Title: Protein content of ripe strawberry fruit (Fragaria x ananassa cv. Sabrina) from greenhouse-grown control plants (1 to 301 of 3013)

Ripe red strawberries were picked from greenhouse-grown Fragaria x ananassa cv. Sabrina plants that received only water, pooled, freeze-dried and extracted for protein with phenol. They are the untreated reference in a study of plants inoculated with beneficial Trichoderma fungi, which colonise roots and can promote growth and defence. A strawberry 'fruit' is a swollen receptacle carrying many small achenes, each holding a seed, so both tissues contribute proteins.

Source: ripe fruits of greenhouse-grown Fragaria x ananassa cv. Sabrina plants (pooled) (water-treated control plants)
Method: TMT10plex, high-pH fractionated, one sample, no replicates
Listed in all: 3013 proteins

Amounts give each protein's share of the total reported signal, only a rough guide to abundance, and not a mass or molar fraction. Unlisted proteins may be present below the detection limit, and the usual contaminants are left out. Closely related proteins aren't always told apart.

480312159, Chain A, Ripening-induced protein; 1.9%
1358151361, putative 11-S seed storage protein, plant from Rosa chinensis; 1%
1358165520, putative glyceraldehyde-3-phosphate dehydrogenase (phosphorylating) from Rosa chinensis; 0.89%
6760443, O-methyltransferase from Fragaria x; 0.77%
1366032663, ATP synthase subunit beta, mitochondrial-like from Rosa chinensis; 0.73%
1365999920, heat shock protein 90-2 from Rosa chinensis; 0.54%
1358171408, putative 5-methyltetrahydropteroyltriglutamate--homocysteine S-methyltransferase from Rosa chinensis; 0.53%
75243399, 2-methylene-furan-3-one reductase; 0.52%
1358151360, putative 11-S seed storage protein, plant from Rosa chinensis; 0.48%
1139777724, hypothetical protein PRUPE_4G133900 from Prunus persica; 0.47%
1358166644, putative phosphoglucomutase (alpha-D-glucose-1,6-bisphosphate-dependent) from Rosa chinensis; 0.46%
1215959902, TPA_exp: elongation factor 1-alpha from Fragaria x; 0.42%
674887739 from Brassica napus; 0.39%
1358144279, putative glyceraldehyde-3-phosphate dehydrogenase (phosphorylating) from Rosa chinensis; 0.39%
1366022227, heat shock 70 kDa protein, mitochondrial from Rosa chinensis; 0.38%
1358164481, putative translation elongation factor EF1B/ribosomal protein S6 from Rosa chinensis; 0.37%
1366030612, chaperonin CPN60-1, mitochondrial from Rosa chinensis; 0.36%
1365978347, enolase from Rosa chinensis; 0.35%
1445429574, ATP synthase subunit alpha, mitochondrial, partial from Mucuna pruriens; 0.34%
21264397, Annexin-like protein RJ4; 0.34%
1358170858, putative isocitrate dehydrogenase (NADP(+)) from Rosa chinensis; 0.33%
1358153511, putative RNA helicase from Rosa chinensis; 0.33%
1366045508, 14-3-3-like protein GF14 kappa from Rosa chinensis; 0.32%
1365997703, non-functional NADPH-dependent codeinone reductase 2-like from Rosa chinensis; 0.32%
75219554, D-galacturonate reductase; 0.32%
1365951692, phenylalanine ammonia-lyase 1 from Rosa chinensis; 0.31%
1365931844, adenosine kinase 2-like from Rosa chinensis; 0.31%
1365967203, V-type proton ATPase catalytic subunit A from Rosa chinensis; 0.31%
6094439, Translationally-controlled tumor protein homolog; 0.31%
1366037539, probable UDP-arabinopyranose mutase 2 from Rosa chinensis; 0.3%
75288886, Cinnamate beta-D-glucosyltransferase; 0.3%
1365961521, 6-phosphogluconate dehydrogenase, decarboxylating 3 from Rosa chinensis; 0.3%
1365961281, leucine aminopeptidase 1 from Rosa chinensis; 0.29%
1365965033, 2-isopropylmalate synthase 2, chloroplastic-like from Rosa chinensis; 0.29%
1358184991, putative clathrin, heavy chain from Rosa chinensis; 0.29%
1365992318, major allergen Pru ar 1-like from Rosa chinensis; 0.28%
819231752, BAHD acyltransferase At5g47980-like from Fragaria x; 0.28%
1366028742, glycine-rich RNA-binding protein-like from Rosa chinensis; 0.27%
1162576670, 26S proteasome regulatory subunit 4 homolog B from Prunus persica; 0.27%
1365931677, probable chalcone--flavonone isomerase 3 from Rosa chinensis; 0.27%
1358180213, Polyketide synthase 4 from Rosa chinensis; 0.27%
1365992850, uncharacterized protein LOC112198140 from Rosa chinensis; 0.26%
24638017, Malate dehydrogenase, mitochondrial; 0.26%
1510992754, flavanone 3-hydroxylase from Rosa hybrid; 0.25%
1358170267, putative villin headpiece, villin/Gelsolin, ADF-H/Gelsolin-like domain-containing protein from Rosa chinensis; 0.25%
1358162247, putative DAZ-associated protein 1, RNA recognition motif 2 from Rosa chinensis; 0.24%
75287006, Anthocyanidin 3-O-glucosyltransferase 2; 0.24%
1365961641, aconitate hydratase, cytoplasmic from Rosa chinensis; 0.24%
1366025639, V-type proton ATPase subunit B2 from Rosa chinensis; 0.23%
1220042695, peroxiredoxin-2B from Prunus avium; 0.23%
1358168932, putative glutathione transferase from Rosa chinensis; 0.23%
1365931653, triosephosphate isomerase, cytosolic from Rosa chinensis; 0.23%
1358162089, putative malate dehydrogenase from Rosa chinensis; 0.23%
1162532172, 14-3-3-like protein A from Prunus persica; 0.22%
1365951826, ADP,ATP carrier protein 1, mitochondrial-like from Rosa chinensis; 0.22%
1358152450, putative Serpin family protein from Rosa chinensis; 0.22%
1358176964, putative dihydrolipoyllysine-residue acetyltransferase from Rosa chinensis; 0.22%
1358168121, putative phosphotransferase (phosphomutase) from Rosa chinensis; 0.22%
1358169112, putative vesicle-fusing ATPase from Rosa chinensis; 0.22%
1365991568, ATP-citrate synthase beta chain protein 2 from Rosa chinensis; 0.22%
1358170840, UTP--glucose-1-phosphate uridylyltransferase from Rosa chinensis; 0.21%
1358171514, putative GDP dissociation inhibitor, FAD/NAD(P)-binding domain-containing protein from Rosa chinensis; 0.21%
1365984981, fructose-bisphosphate aldolase 1, cytoplasmic from Rosa chinensis; 0.2%
1358153006, putative aspartate transaminase from Rosa chinensis; 0.2%
1365952803, heat shock cognate 70 kDa protein 2-like from Rosa chinensis; 0.2%
1139771959, hypothetical protein PRUPE_5G060000 from Prunus persica; 0.2%
1366007013, T-complex protein 1 subunit gamma from Rosa chinensis; 0.2%
1444443374, ADP-ribosylation factor isoform X1 from Solanum lycopersicum; 0.2%
1365967304, probable mitochondrial-processing peptidase subunit beta, mitochondrial isoform X2 from Rosa chinensis; 0.19%
1365967721, uncharacterized protein LOC112188342 from Rosa chinensis; 0.19%
1358168412, putative pyruvate decarboxylase from Rosa chinensis; 0.19%
1358142338, putative micrococcal nuclease from Rosa chinensis; 0.19%
1366020936, histidine--tRNA ligase, cytoplasmic from Rosa chinensis; 0.19%
1358148432, putative phosphoglycerate dehydrogenase from Rosa chinensis; 0.19%
1141998362, uncharacterized protein A4U43_C01F3720 from Asparagus officinalis; 0.19%
357160854, heat shock cognate 70 kDa protein 2 from Brachypodium distachyon; 0.19%
1365984213, 26S proteasome regulatory subunit 6A homolog from Rosa chinensis; 0.19%
1358167897, Calreticulin from Rosa chinensis; 0.18%
1018192301, Chain B, Fra a 2 allergen; 0.18%
1365961614, methylenetetrahydrofolate reductase 2-like from Rosa chinensis; 0.18%
1137191711, Proteinase inhibitor I25, cystatin from Corchorus olitorius; 0.18%
1366038482, chaperone protein ClpB1 from Rosa chinensis; 0.18%
122239670, Chalcone--flavonone isomerase 1; 0.18%
1366035878, hsp70-Hsp90 organizing protein 3-like from Rosa chinensis; 0.17%
1366015436, lactoylglutathione lyase GLX1 from Rosa chinensis; 0.17%
1366039095, tubulin alpha chain-like from Rosa chinensis; 0.17%
1366029969, triosephosphate isomerase, chloroplastic from Rosa chinensis; 0.17%
1365972886, proteasome subunit alpha type-6 from Rosa chinensis; 0.17%
1272735949, ascorbate peroxidase 1 from Rosa hybrid; 0.17%
1365991523, glycine--tRNA ligase, mitochondrial 1-like from Rosa chinensis; 0.17%
1365966085, succinate dehydrogenase [ubiquinone] flavoprotein subunit 1, mitochondrial from Rosa chinensis; 0.17%
1358156106, putative protein-synthesizing GTPase from Rosa chinensis; 0.17%
1366026281, probable nucleoredoxin 1 from Rosa chinensis; 0.16%
1365999582, phosphoenolpyruvate carboxylase, housekeeping isozyme from Rosa chinensis; 0.16%
1162568444, tubulin beta chain from Prunus persica; 0.16%
1365964865, mitochondrial phosphate carrier protein 3, mitochondrial from Rosa chinensis; 0.16%
1358151365, putative 11-S seed storage protein, plant from Rosa chinensis; 0.16%
1365989393, adenosylhomocysteinase from Rosa chinensis; 0.16%
1358150231, putative ribosomal protein L30e from Rosa chinensis; 0.16%
1365989608, S-adenosylmethionine synthase 5-like from Rosa chinensis; 0.16%
1365958186, peroxisomal fatty acid beta-oxidation multifunctional protein AIM1 from Rosa chinensis; 0.15%
1365970103, myosin-9 from Rosa chinensis; 0.15%
1227908879, 17.1 kDa class II heat shock protein-like from Carica papaya; 0.15%
1371511951, Eukaryotic translation initiation factor 5A-2 from Actinidia chinensis; 0.15%
1365952671, 2-oxoglutarate dehydrogenase, mitochondrial-like from Rosa chinensis; 0.15%
1365938868, enolase from Rosa chinensis; 0.15%
1366011871, proteasome subunit alpha type-2-A from Rosa chinensis; 0.15%
1358177443, putative ribosomal protein L7 from Rosa chinensis; 0.15%
1358167055, putative isopentenyl-diphosphate Delta-isomerase from Rosa chinensis; 0.15%
1358178285, putative dihydrolipoyllysine-residue succinyltransferase from Rosa chinensis; 0.15%
1358152745, putative Heat shock protein Hsp90 family from Rosa chinensis; 0.15%
1366031183, cytochrome b-c1 complex subunit 7-2 from Rosa chinensis; 0.15%
1366002092, importin-5 from Rosa chinensis; 0.15%
1358152117, putative proteasome endopeptidase complex from Rosa chinensis; 0.14%
1365993134, mitochondrial outer membrane protein porin of 36 kDa from Rosa chinensis; 0.14%
1358184533, putative glutathione dehydrogenase (ascorbate) from Rosa chinensis; 0.14%
1365991864, serine/threonine-protein phosphatase 2A 65 kDa regulatory subunit A beta isoform from Rosa chinensis; 0.14%
1366051718, ras-related protein RABA2a from Rosa chinensis; 0.14%
1366008824, proteasome subunit alpha type-4 from Rosa chinensis; 0.14%
1366050526, 40S ribosomal protein SA-like isoform X1 from Rosa chinensis; 0.14%
1358179681, putative prohibitin, Band 7 domain-containing protein from Rosa chinensis; 0.14%
1365967764, 26S proteasome regulatory subunit 7 from Rosa chinensis; 0.14%
1394363774, cystatin from Fragaria x; 0.14%
1149348115, pyruvate decarboxylase 1 from Rosa rugosa; 0.14%
1486856582, UDP-glucose glucosyltransferase from Fragaria x; 0.14%
1193802282, putative cytochrome c oxidase subunit 5b-like from Arachis duranensis; 0.14%
1366016619, 40S ribosomal protein S4-3 from Rosa chinensis; 0.14%
1358153858, putative diphosphate--fructose-6-phosphate 1-phosphotransferase from Rosa chinensis; 0.14%
1315943524, hypothetical protein CUMW_230090 from Citrus unshiu; 0.14%
1358154991, putative Siah interacting protein from Rosa chinensis; 0.14%
1109198457, 40S ribosomal protein S17-like from Ipomoea nil; 0.13%
1130834465, 14-3-3 domain-containing protein from Cephalotus follicularis; 0.13%
1366031751, NADH dehydrogenase [ubiquinone] 1 alpha subcomplex subunit 9, mitochondrial from Rosa chinensis; 0.13%
1394881369, Glutamine synthetase root isozyme 4 from Zea mays; 0.13%
1365947092, 26S proteasome regulatory subunit 6B homolog from Rosa chinensis; 0.13%
1365992007, dihydrolipoyl dehydrogenase, mitochondrial from Rosa chinensis; 0.13%
1365981061, probable protein disulfide-isomerase A6 from Rosa chinensis; 0.13%
1366038179, catalase isozyme 1 from Rosa chinensis; 0.13%
1366011817, protein disulfide isomerase-like 1-4 from Rosa chinensis; 0.13%
1358155551, putative proteasome endopeptidase complex from Rosa chinensis; 0.13%
1358166244, putative proteasome component (PCI) domain, tetratricopeptide-like helical domain-containing protein from Rosa chinensis; 0.13%
1358177994, putative acetyl-CoA C-acetyltransferase from Rosa chinensis; 0.13%
379318253, Chain A, Major strawberry allergen Fra a 1-E; 0.13%
1333117577, histone H1-II-like from Cucurbita pepo; 0.13%
1358153244, putative polyadenylate binding protein from Rosa chinensis; 0.13%
1358149818, 60S ribosomal protein L4 from Rosa chinensis; 0.13%
1333725674, hypothetical protein POPTR_T103400 from Populus trichocarpa; 0.13%
1366009531, aspartic proteinase A1-like from Rosa chinensis; 0.13%
1365953887, 60S acidic ribosomal protein P0 from Rosa chinensis; 0.13%
1516519928, unnamed protein product from Brassica rapa; 0.13%
24636275, Citrate synthase, mitochondrial; 0.13%
1366025185, plasma membrane ATPase 4 from Rosa chinensis; 0.13%
1352872356, 14-3-3-like protein GF14 kappa from Prunus yedoensis; 0.12%
1366040702, FAM10 family protein At4g22670 isoform X1 from Rosa chinensis; 0.12%
592962594, dihydroflavonol 4-reductase from Fragaria x; 0.12%
1216998592, glyceraldehyde-3-phosphate dehydrogenase, cytosolic-like isoform X1 from Hevea brasiliensis; 0.12%
1431747232, S-adenosylmethionine synthase 1 from Arachis hypogaea; 0.12%
1366000536, NAD(P)H dehydrogenase (quinone) FQR1-like from Rosa chinensis; 0.12%
1366045410, guanine nucleotide-binding protein subunit beta-like protein from Rosa chinensis; 0.12%
1366011624, probable bifunctional methylthioribulose-1-phosphate dehydratase/enolase-phosphatase E1 1 from Rosa chinensis; 0.12%
1366013056, probable alpha,alpha-trehalose-phosphate synthase from Rosa chinensis; 0.12%
1394298083, Fra a 1 allergen from Fragaria x; 0.12%
1365976730, importin subunit alpha-1b-like from Rosa chinensis; 0.12%
1228877073, phosphoglycerate kinase, cytosolic-like from Helianthus annuus; 0.12%
1139775668, hypothetical protein PRUPE_4G014000 from Prunus persica; 0.12%
1366029031, proteasome subunit beta type-6 from Rosa chinensis; 0.12%
1366019561, uncharacterized protein OsI_027940-like isoform X3 from Rosa chinensis; 0.12%
1358172612, putative sucrose synthase from Rosa chinensis; 0.12%
1358172216, putative malate dehydrogenase (oxaloacetate-decarboxylating) (NADP(+)) from Rosa chinensis; 0.12%
1365972867, T-complex protein 1 subunit eta from Rosa chinensis; 0.12%
1365964273, trifunctional UDP-glucose 4,6-dehydratase/UDP-4-keto-6-deoxy-D-glucose 3,5-epimerase/UDP-4-keto-L-rhamnose-reductase RHM1-like isoform X1 from Rosa chinensis; 0.12%
1358149204, putative coatomer/calthrin adaptor appendage subdomain, coatomer gamma subunit from Rosa chinensis; 0.12%
1358161321, putative chaperonin Cpn60/TCP-1 family, groEL-like apical domain, groEL-like equatorial from Rosa chinensis; 0.11%
1492224465, ras-related protein RABE1c isoform X2 from Panicum miliaceum; 0.11%
1353901610, 60S ribosomal protein L14-1 from Prunus yedoensis; 0.11%
1358184902, putative JAB1/MPN/MOV34 metalloenzyme domain, eukaryotic translation initiation factor 3 subunit F from Rosa chinensis; 0.11%
1279794328, nascent polypeptide-associated complex subunit alpha-like protein 1 from Cucurbita moschata; 0.11%
1358142340, putative calreticulin/calnexin, concanavalin A-like lectin/glucanase domain-containing protein from Rosa chinensis; 0.11%
1366012236, urease accessory protein G-like from Rosa chinensis; 0.11%
1352871064, chloride conductance regulatory protein ICln from Prunus yedoensis; 0.11%
1280980044, 60S acidic ribosomal protein P0-like from Cucurbita maxima; 0.11%
1387824542, chaperonin Cpn60/TCP-1 family from Artemisia annua; 0.11%
1220055310, UDP-glucuronic acid decarboxylase 5-like from Prunus avium; 0.11%
1365957504, annexin D2-like from Rosa chinensis; 0.11%
1358172239, putative hexokinase from Rosa chinensis; 0.11%
1220038910, fumarate hydratase 1, mitochondrial from Prunus avium; 0.11%
1366010146, alpha-glucan phosphorylase, H isozyme from Rosa chinensis; 0.11%
1365980670, ubiquitin-conjugating enzyme E2 variant 1C from Rosa chinensis; 0.11%
1358150794, putative ankyrin repeat-containing domain-containing protein from Rosa chinensis; 0.11%
1358168844, putative ADF/Cofilin, ADF-H/Gelsolin-like domain-containing protein from Rosa chinensis; 0.11%
1516597274, unnamed protein product from Brassica oleracea; 0.11%
1366006490, clathrin light chain 1-like from Rosa chinensis; 0.11%
1366018640, succinate--CoA ligase from Rosa chinensis; 0.11%
1358178069, putative Heat shock protein Hsp90 family from Rosa chinensis; 0.11%
1365990355, protein SIEVE ELEMENT OCCLUSION B-like from Rosa chinensis; 0.11%
1220088319, glutamine synthetase cytosolic isozyme from Prunus avium; 0.11%
1358167096, putative transcription factor WD40-like family from Rosa chinensis; 0.11%
1147603641, uncharacterized protein LOC109722241 isoform X1 from Ananas comosus; 0.11%
525344619, cystathionine gamma-synthase, chloroplastic-like from Fragaria x; 0.1%
1102721379, hypothetical protein TanjilG_27244 from Lupinus angustifolius; 0.1%
1139772405, hypothetical protein PRUPE_5G086700 from Prunus persica; 0.1%
1358151708, putative protein-synthesizing GTPase from Rosa chinensis; 0.1%
1366000234, ruBisCO large subunit-binding protein subunit alpha from Rosa chinensis; 0.1%
460372393, ATP synthase subunit beta, mitochondrial from Solanum lycopersicum; 0.1%
1358159203, putative proteasome endopeptidase complex from Rosa chinensis; 0.1%
1365948503, uncharacterized protein LOC112181625 isoform X1 from Rosa chinensis; 0.1%
1358173905, putative oligopeptidase A from Rosa chinensis; 0.1%
1358149345, putative diaminopimelate decarboxylase from Rosa chinensis; 0.1%
1358173719, putative Porin domain-containing protein from Rosa chinensis; 0.1%
1366029467, glucose-6-phosphate isomerase, cytosolic from Rosa chinensis; 0.099%
1358177271, putative pectinesterase from Rosa chinensis; 0.099%
1358169270, putative pyruvate kinase from Rosa chinensis; 0.099%
1358142148, putative armadillo-like helical, importin subunit beta-1 from Rosa chinensis; 0.098%
1366030632, succinate dehydrogenase subunit 5, mitochondrial from Rosa chinensis; 0.098%
1365993007, probable aldo-keto reductase 2 isoform X1 from Rosa chinensis; 0.098%
1358173089, putative inorganic diphosphatase from Rosa chinensis; 0.098%
1365960803, phosphoenolpyruvate carboxylase 2 from Rosa chinensis; 0.097%
1358169346, putative monodehydroascorbate reductase (NADH) from Rosa chinensis; 0.097%
1365937059, linoleate 13S-lipoxygenase 2-1, chloroplastic-like isoform X1 from Rosa chinensis; 0.097%
1358171012, putative oxidoreductase from Rosa chinensis; 0.097%
1527590660, isocitrate dehydrogenase from Coffea arabica; 0.096%
1228944463, uncharacterized protein LOC110921418 from Helianthus annuus; 0.095%
1366015605, ras-related protein RABF2a from Rosa chinensis; 0.095%
1365958760, aspartyl protease family protein 2-like from Rosa chinensis; 0.095%
1358176453, Ras-related protein Rab7 from Rosa chinensis; 0.094%
1358141851, putative H(+)-transporting two-sector ATPase from Rosa chinensis; 0.094%
1358172843, putative aconitate hydratase from Rosa chinensis; 0.094%
1335238281, bi-ubiquitin from Trifolium pratense; 0.094%
1139762021, hypothetical protein PRUPE_7G170800 from Prunus persica; 0.094%
1141977498, uncharacterized protein A4U43_C09F16000 from Asparagus officinalis; 0.094%
1366047312, T-complex protein 1 subunit alpha from Rosa chinensis; 0.093%
1358183171, putative proteasome endopeptidase complex from Rosa chinensis; 0.093%
1350241912, NADP-dependent malic enzyme from Morus notabilis; 0.092%
1358182170, putative Heat shock protein 70 family from Rosa chinensis; 0.092%
1365993048, fructose-bisphosphate aldolase 3, chloroplastic from Rosa chinensis; 0.092%
122209733, Putative UDP-glucose glucosyltransferase; 0.092%
1371530147, 3-hydroxyacyl-[acyl-carrier-protein] dehydratase from Actinidia chinensis; 0.092%
1365967452, chaperonin CPN60-like 2, mitochondrial from Rosa chinensis; 0.092%
1273179477, hypothetical protein AQUCO_00300604v1 from Aquilegia coerulea; 0.091%
1365991876, stearoyl-[acyl-carrier-protein] 9-desaturase, chloroplastic from Rosa chinensis; 0.091%
1358147967, putative dynamin GTPase from Rosa chinensis; 0.091%
1358143118, putative plectin/S10 from Rosa chinensis; 0.09%
1365969158, T-complex protein 1 subunit theta from Rosa chinensis; 0.09%
1366045500, coatomer subunit delta isoform X1 from Rosa chinensis; 0.09%
1220081972, stearoyl-[acyl-carrier-protein] 9-desaturase, chloroplastic-like from Prunus avium; 0.089%
1358165346, putative pyruvate dehydrogenase (acetyl-transferring) from Rosa chinensis; 0.089%
1365973102, ESCRT-related protein CHMP1B from Rosa chinensis; 0.089%
1139781880, hypothetical protein PRUPE_3G056700 from Prunus persica; 0.089%
1366030151, heat shock protein 83-like from Rosa chinensis; 0.089%
1228802447, probable ATP synthase 24 kDa subunit, mitochondrial isoform X1 from Helianthus annuus; 0.089%
1169297796, Acetyl-CoA carboxylase carboxyltransferase beta subunit (chloroplast) from Fragaria x; 0.088%
1358179625, putative succinate dehydrogenase (quinone) from Rosa chinensis; 0.088%
1358148400, putative cinnamyl-alcohol dehydrogenase from Rosa chinensis; 0.088%
1365939234, 17.8 kDa class I heat shock protein-like from Rosa chinensis; 0.088%
1365947181, ATP synthase subunit O, mitochondrial from Rosa chinensis; 0.088%
1009121939, uncharacterized protein LOC107414153 from Ziziphus jujuba; 0.088%
1150675564, 17.3 kDa class I heat shock protein-like from Asparagus officinalis; 0.088%
1365971387, isocitrate dehydrogenase from Rosa chinensis; 0.088%
1398974288, UDP-glucose glucosyltransferase from Fragaria x; 0.088%
1358181706, putative heavy metal-associated domain, HMA from Rosa chinensis; 0.087%
1358157564, putative ribosomal protein S8e from Rosa chinensis; 0.087%
1365959724, phospholipase D alpha 1 from Rosa chinensis; 0.087%
1358144959, putative diphosphate--fructose-6-phosphate 1-phosphotransferase from Rosa chinensis; 0.086%
703160043, uncharacterized protein LOC21394093 from Morus notabilis; 0.086%
1366000605, ABC transporter F family member 1 from Rosa chinensis; 0.086%
1366009762, probable fructokinase-4 from Rosa chinensis; 0.086%
1358144754, putative pectinacetylesterase/NOTUM from Rosa chinensis; 0.086%
1366049869, probable phospholipid hydroperoxide glutathione peroxidase from Rosa chinensis; 0.086%
1358142046, putative transcription factor WD40-like family from Rosa chinensis; 0.085%
1358163931, putative glycine hydroxymethyltransferase from Rosa chinensis; 0.085%
1358153004, putative lupus La protein from Rosa chinensis; 0.085%
1358183113, putative transketolase and transaldolase from Rosa chinensis; 0.085%
1371496225, 60S ribosomal protein like from Actinidia chinensis; 0.085%
1366045037, elongation factor 1-gamma from Rosa chinensis; 0.085%
1358144581, putative proteasome endopeptidase complex from Rosa chinensis; 0.085%
1366030662, omega-amidase, chloroplastic isoform X1 from Rosa chinensis; 0.084%
14423875, Profilin-3; 0.084%
1139772282, hypothetical protein PRUPE_5G079300 from Prunus persica; 0.083%
1344021738, probable protein disulfide-isomerase A6 from Quercus suber; 0.083%
1366022043, glutelin type-D 1-like from Rosa chinensis; 0.082%
1220037057, dihydropyrimidine dehydrogenase (NADP(+)), chloroplastic from Prunus avium; 0.082%
1365981716, 60S ribosomal protein L12 from Rosa chinensis; 0.082%
1358178273, putative phytepsin from Rosa chinensis; 0.082%
1365965066, 26S proteasome non-ATPase regulatory subunit 2 homolog A from Rosa chinensis; 0.082%
1365977976, acetyl-coenzyme A carboxylase carboxyl transferase subunit alpha, chloroplastic from Rosa chinensis; 0.081%
332319699, (3S,6E)-nerolidol synthase 1; 0.081%
1201307546, Profilin from Macleaya cordata; 0.081%
1358149773, putative cinnamyl-alcohol dehydrogenase from Rosa chinensis; 0.081%
1358162522, putative ligase from Rosa chinensis; 0.081%
1358178179, putative protein disulfide-isomerase from Rosa chinensis; 0.081%
1365964077, heterogeneous nuclear ribonucleoprotein 1 isoform X1 from Rosa chinensis; 0.081%
10720093, Probable mannitol dehydrogenase; 0.081%
1358169791, putative sucrose-phosphate phosphatase from Rosa chinensis; 0.08%
1220049639, 40S ribosomal protein S7-1-like from Prunus avium; 0.08%
1358155951, putative phosphoglycerate kinase from Rosa chinensis; 0.08%
1358150169, putative ribosomal protein L3 from Rosa chinensis; 0.079%
1220045113, 26S proteasome non-ATPase regulatory subunit 6 homolog from Prunus avium; 0.079%
1322408933, hypothetical protein LSAT_1X50000 from Lactuca sativa; 0.079%
1358161624, putative oxidoreductase from Rosa chinensis; 0.079%
1220032432, ATP-dependent Clp protease ATP-binding subunit ClpA homolog CD4B, chloroplastic from Prunus avium; 0.079%
1358169822, putative ubiquitinyl hydrolase 1 from Rosa chinensis; 0.078%

The most abundant proteins include ripening-related enzymes of flavour and colour: an O-methyltransferase and 2-methylene-furan-3-one reductase, which forms the strawberry aroma compound furaneol, plus phenylalanine ammonia-lyase, chalcone isomerase, flavanone 3-hydroxylase and anthocyanidin 3-O-glucosyltransferase from the anthocyanin pathway. The 11S seed storage proteins most likely come from the seeds in the achenes. Many proteins were named after matching sequences from related Rosaceae such as rose and peach, so some names are inferred by homology.